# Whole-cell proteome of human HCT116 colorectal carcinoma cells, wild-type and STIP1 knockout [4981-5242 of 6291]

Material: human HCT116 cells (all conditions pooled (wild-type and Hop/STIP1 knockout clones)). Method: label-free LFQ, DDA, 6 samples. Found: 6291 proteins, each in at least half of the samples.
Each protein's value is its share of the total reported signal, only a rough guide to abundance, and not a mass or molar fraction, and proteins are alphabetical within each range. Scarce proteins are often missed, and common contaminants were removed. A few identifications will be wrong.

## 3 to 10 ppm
  ABL1 [P00519]
  ACBD6 [Q9BR61]
  ACP6 [Q9NPH0]
  ADRM1 [Q16186]
  AEBP2 [Q6ZN18]
  AGFG2 [O95081]
  AIDA [Q96BJ3]
  AKT2 [P31751]
  AKTIP [Q9H8T0]
  ANKRD13A [Q8IZ07]
  ANKRD50 [Q9ULJ7]
  ANO1 [Q5XXA6]
  AP1G2 [O75843]
  APBB2 [Q92870]
  AREG [P15514]
  ARHGAP21 [Q5T5U3]
  ARHGAP8 [P85298]
  ARL15 [Q9NXU5]
  ARL2 [P36404]
  ARL6IP4 [Q66PJ3]
  ARL8A [Q96BM9]
  ARNT [P27540]
  ARPC1A [Q92747]
  ASAP1 [Q9ULH1]
  BAP1 [Q92560]
  BCKDHB [P21953]
  BCL9 [O00512]
  BCR [P11274]
  BECN1 [Q14457]
  BLOC1S1 [P78537]
  BORCS5 [Q969J3]
  BRF1 [Q92994]
  C2CD2L [O14523]
  CAMLG [P49069]
  CARD19 [Q96LW7]
  CASP6 [P55212]
  CBR4 [Q8N4T8]
  CCDC134 [Q9H6E4]
  CCDC85C [A6NKD9]
  CD46 [P15529]
  CDCA3 [Q99618]
  CHD3 [Q12873]
  CIC [Q96RK0]
  CMTR2 [Q8IYT2]
  CNOT4 [O95628]
  COMTD1 [Q86VU5]
  COQ3 [Q9NZJ6]
  COX19 [Q49B96]
  CPPED1 [Q9BRF8]
  CRADD [P78560]
  CRBN [Q96SW2]
  D2HGDH [Q8N465]
  DCAF11 [Q8TEB1]
  DCUN1D3 [Q8IWE4]
  DENND4C [Q5VZ89]
  DERPC [P0CG12]
  DOCK6 [Q96HP0]
  DOK1 [Q99704]
  DTX2 [Q86UW9]
  E2F4 [Q16254]
  EFCAB14 [O75071]
  EFR3A [Q14156]
  EI24 [O14681]
  ELP4 [A0A1W2PNY5]
  ENO3 [P13929]
  ENPP1 [P22413]
  EPS8L1 [Q8TE68]
  FAM111A [Q96PZ2]
  FAM118A [Q9NWS6]
  FAM241B [Q96D05]
  FAM83F [Q8NEG4]
  FANCA [O15360]
  FAS [P25445]
  FBXL12 [Q9NXK8]
  FBXO21 [O94952]
  FBXW11 [Q9UKB1]
  FHIT [P49789]
  FN3K [Q9H479]
  FNBP1 [Q96RU3]
  FTSJ1 [Q9UET6]
  FUT11 [Q495W5]
  GALK2 [Q01415]
  GALT [P07902]
  GDPGP1 [Q6ZNW5]
  GFPT2 [O94808]
  GLCE [O94923]
  GLTP [Q9NZD2]
  GNPTG [Q9UJJ9]
  GPRC5C [Q9NQ84]
  GSTCD [Q8NEC7]
  GTF2A1 [P52655]
  GTPBP6 [O43824]
  HEXIM2 [Q96MH2]
  HLA-E [P13747]
  IGSF3 [O75054]
  INPP1 [P49441]
  INTS8 [Q75QN2]
  IRF3 [Q14653]
  ISG20L2 [Q9H9L3]
  KANSL1 [Q7Z3B3]
  KDM3A [Q9Y4C1]
  KEAP1 [Q14145]
  KIAA1191 [Q96A73]
  KIDINS220 [Q9ULH0]
  KRT20 [P35900]
  LIN9 [Q5TKA1]
  LMF2 [Q9BU23]
  LPCAT3 [Q6P1A2]
  LRATD2 [Q96KN1]
  LRRC8A [Q8IWT6]
  LYSMD2 [Q8IV50]
  MACO1 [Q8N5G2]
  MAP3K2 [Q9Y2U5]
  MARK3 [P27448]
  MAU2 [Q9Y6X3]
  MED30 [Q96HR3]
  MED7 [O43513]
  MEF2D [Q14814]
  METTL2B/METTL2A [Q6P1Q9]
  MFN1 [Q8IWA4]
  MICAL3 [Q7RTP6]
  MIEF1 [L0R8F8]
  MMACHC [Q9Y4U1]
  MRPL22 [Q9NWU5]
  MRS2 [Q9HD23]
  MRTFA [Q969V6]
  MSLN [Q13421]
  MSRB2 [Q9Y3D2]
  MTF2 [Q9Y483]
  MYORG [Q6NSJ0]
  MZT2A/MZT2B [Q6P582]
  NARS [K7ENF0]
  NBEAL1 [Q6ZS30]
  NFATC1 [O95644]
  NGRN [Q9NPE2]
  NHSL1 [Q5SYE7]
  NMT2 [O60551]
  OFD1 [O75665]
  OMA1 [Q96E52]
  OPLAH [O14841]
  ORC1 [Q13415]
  OSGEPL1 [Q9H4B0]
  PANX1 [Q96RD7]
  PBX1 [P40424]
  PCBD2 [Q9H0N5]
  PCDH1 [Q08174]
  PCYOX1L [Q8NBM8]
  PEX16 [Q9Y5Y5]
  PHACTR4 [Q8IZ21]
  PHF8 [Q9UPP1]
  PHLDB1 [Q86UU1]
  PIK3R1 [P27986]
  PLCD1 [P51178]
  PLEKHA1 [Q9HB21]
  PLEKHH3 [Q7Z736]
  POGLUT2 [Q6UW63]
  POLR1F [Q3B726]
  POLR2L [P62875]
  POLR3F [Q9H1D9]
  PPCS [Q9HAB8]
  PPIC [P45877]
  PPP1R16A [Q96I34]
  PRKACB [P22694]
  PROSER2 [Q86WR7]
  PSMG4 [Q5JS54]
  PTCD2 [Q8WV60]
  PTDSS2 [Q9BVG9]
  PTOV1 [Q86YD1]
  PTPRA [P18433]
  PTS [Q03393]
  PTTG1IP [P53801]
  QKI [Q96PU8]
  RAB11A [P62491]
  RAB11FIP5 [Q9BXF6]
  RAB25 [P57735]
  RABGAP1L [Q5R372]
  RANGRF [Q9HD47]
  RC3H2 [Q9HBD1]
  RDH14 [Q9HBH5]
  RGL3 [Q3MIN7]
  RLIG1 [Q8N999]
  RNF41 [Q9H4P4]
  ROR2 [Q01974]
  RPL26L1 [Q9UNX3]
  RTN4IP1 [Q8WWV3]
  SAPCD2 [Q86UD0]
  SCFD2 [Q8WU76]
  SEC11C [Q9BY50]
  SENP2 [Q9HC62]
  SGPP1 [Q9BX95]
  SHKBP1 [Q8TBC3]
  SHROOM2 [Q13796]
  SIN3B [O75182]
  SLC43A3 [Q8NBI5]
  SLC4A7 [Q9Y6M7]
  SMARCA4 [A0A0A0MT49]
  SMARCAL1 [Q9NZC9]
  SNUPN [O95149]
  SNX18 [Q96RF0]
  SORT1 [Q99523]
  SOWAHC [Q53LP3]
  SP2 [Q02086]
  SPG7 [Q9UQ90]
  SRGAP1 [Q7Z6B7]
  SSNA1 [O43805]
  STARD7 [Q9NQZ5]
  STK11IP [Q8N1F8]
  STX17 [P56962]
  TACC2 [O95359]
  TAF1/TAF1L [P21675]
  TANC1 [Q9C0D5]
  TBC1D10A [Q9BXI6]
  TBC1D23 [Q9NUY8]
  TBCEL [Q5QJ74]
  TDP1 [Q9NUW8]
  TDRD3 [Q9H7E2]
  THAP11 [Q96EK4]
  THAP4 [Q8WY91]
  THEM4 [Q5T1C6]
  TIMM21 [Q9BVV7]
  TLE5 [Q08117]
  TLN2 [Q9Y4G6]
  TMEM115 [Q12893]
  TMEM223 [A0PJW6]
  TNIP1 [Q15025]
  TNRC6A [Q8NDV7]
  TNS3 [Q68CZ2]
  TNS4 [Q8IZW8]
  TRAF6 [Q9Y4K3]
  TRAPPC12 [Q8WVT3]
  TRAPPC9 [Q96Q05]
  TRIAP1 [O43715]
  TRIM38 [O00635]
  TRIM44 [Q96DX7]
  TRMT11 [Q7Z4G4]
  TTC38 [Q5R3I4]
  TWSG1 [Q9GZX9]
  TYSND1 [Q2T9J0]
  UQCC4 [Q4G0I0]
  USE1 [Q9NZ43]
  USP33 [Q8TEY7]
  VIPAS39 [Q9H9C1]
  VPS26C [O14972]
  VPS72 [Q15906]
  WASHC4 [Q2M389]
  WDR81 [Q562E7]
  XPO6 [Q96QU8]
  YEATS4 [O95619]
  ZC3HAV1L [Q96H79]
  ZCCHC4 [Q9H5U6]
  ZFP36L2 [P47974]
  ZKSCAN8 [Q15776]
  ZNF195 [O14628]
  ZNF217 [O75362]
  ZNF250 [P15622]
  ZNF280D [Q6N043]
  ZNF318 [Q5VUA4]
  ZNF330 [Q9Y3S2]
  ZNF346 [Q9UL40]
  ZNF706 [Q9Y5V0]
  ZNF770 [Q6IQ21]
  ZSCAN26 [A0A087X2F1]